== IL7R (Interleukin-7 receptor subunit alpha) in Homo sapiens [P16871] ==

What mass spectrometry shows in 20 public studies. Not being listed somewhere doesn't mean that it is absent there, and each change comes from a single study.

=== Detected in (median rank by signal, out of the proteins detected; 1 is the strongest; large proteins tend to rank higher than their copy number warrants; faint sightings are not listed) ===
- IMR-90 cells	rank 750 of 7500 (1 study)
- CD4+CCR6+ T cells	rank 2100 of 5000 (1 study)
- 1321N1 cells	rank 4100 of 11000 (1 study)
- memory T cells	rank 3200 of 5500 (1 study)
- peripheral blood mononuclear cells	rank 4200 of 6600 (1 study)
- OCI-Ly1 cells	rank 5400 of 7900 (1 study)

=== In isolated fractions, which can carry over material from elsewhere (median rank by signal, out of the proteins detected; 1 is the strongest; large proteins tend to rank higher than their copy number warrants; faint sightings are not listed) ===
- REH cells, cell surface	rank 80 of 2300 (1 study)
- RS4;11 cells, cell surface	rank 100 of 2600 (1 study)
- B-ALL cell lines, cell surface	rank 94 of 750 (1 study)
- SUP-B15 cells, cell surface	rank 260 of 2300 (1 study)
- BEL-1 cells, cell surface	rank 290 of 2300 (1 study)
- IMR-90 cells, insoluble fraction	rank 530 of 7300 (1 study)
- SEM cells, cell surface	rank 380 of 2400 (1 study)

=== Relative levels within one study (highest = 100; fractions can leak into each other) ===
- REH cells cell surface 100, RS4;11 cells cell surface 32, SUP-B15 cells cell surface 17, BEL-1 cells cell surface 15, down to EBV B lymphoblastoid cells cell surface 1
- MHH-CALL-3 cells 100, COG-LL-319h cells 100, RCH-ACV cells 86, COG-LL-402h cells 84, down to MOLT-17 cells 12

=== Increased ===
- Torin plus ATR inhibitor vs Torin alone, in cultured human cells (FamC set): 2× (n=4)
- Torin plus ATR inhibitor vs Torin alone, in cultured human cells (FamB set): 2.6× (n=4)
- HSV-1 infection 36 h vs 0 h, in human gingival fibroblasts cultured in vitro: 3.6× (n=3)
- HSV-1 infection 48 h vs 0 h, in human gingival fibroblasts cultured in vitro: 4× (n=3)
- HSV-1 infection 72 h vs 0 h, in human gingival fibroblasts cultured in vitro: 3.5× (n=3)
- elesclomol with CuCl2 vs vehicle (DMSO), in human HT-1080 fibrosarcoma cells: 2× (n=3)
- RSL3 vs vehicle (DMSO), in human HT-1080 fibrosarcoma cells: 1.4× (n=3)
- LPS (6 h) vs unstimulated, in human iPSC-derived macrophages (KOLF2 line) differentiated in culture: 5.7× (n=3)
- LPS (24 h) vs unstimulated, in human iPSC-derived macrophages (KOLF2 line) differentiated in culture: 4.1× (n=3)
- EZH2 inhibitor vs DMSO, in human OCI-Ly18 diffuse large B cell lymphoma cells: 2× (n=4)
- DOT1L inhibitor plus EZH2 inhibitor vs DMSO, in human OCI-Ly18 diffuse large B cell lymphoma cells: 1.8× (n=4)
- EZH2 inhibitor vs DMSO, in human OCI-Ly7 diffuse large B cell lymphoma cells: 1.7× (n=4)
- IL-1β priming vs unprimed, in conditioned medium of placenta-derived mesenchymal stromal cells from human donors: 7.1× (n=3)

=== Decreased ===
- 24 h after induction vs uninduced, both DMSO vehicle, in chromatin fraction of human BLaER1 cells: quantified only in 0 h DMSO (n=3)
- Torin plus CK2 inhibitor vs Torin alone, in cultured human cells (FamC set): 1.4× (n=4)
- 5 µM FRB44 vs untreated, in patient-derived GNS166 glioma stem cells cultured as adherent neural stem cell cultures: quantified only in Control (n=4)
- Inflachromene (5 days) vs untreated, in proliferative early-passage human IMR90 lung fibroblasts: 1.8× (n=3)
- DMAG-17 (3 days) vs untreated, in proliferative early-passage human IMR90 lung fibroblasts: quantified only in untreated (n=3)
- CTCF degradation by IAA (24 h) vs untreated, in human SEM B-cell acute lymphoblastic leukemia cells carrying an auxin-inducible degron on CTCF: 1.6× (n=3)
- CTCF degradation by IAA (48 h) vs untreated, in human SEM B-cell acute lymphoblastic leukemia cells carrying an auxin-inducible degron on CTCF: 1.7× (n=3)

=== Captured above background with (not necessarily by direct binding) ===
- anti-PD-L1 proximity biotinylation pull-down vs IgG1 isotype control, in streptavidin pull-downs of surface proximity-biotinylated proteins from human BLM melanoma cells: 3.2× (n=3)

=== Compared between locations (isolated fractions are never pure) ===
- membrane/organelle fraction vs cytosol, resting cells, in Homo sapiens CD4+ T cells: 2.6× higher (n=3)
- RS4;11 B-ALL cells vs EBV B lymphoblastoid cells, in Homo sapiens cell surface: 180× higher (n=3)

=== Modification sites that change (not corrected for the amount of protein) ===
- S366 phosphorylation (P16871): 10% serum (10 min) vs untreated, in human ML-1 cells: 3.4× lower (n=4)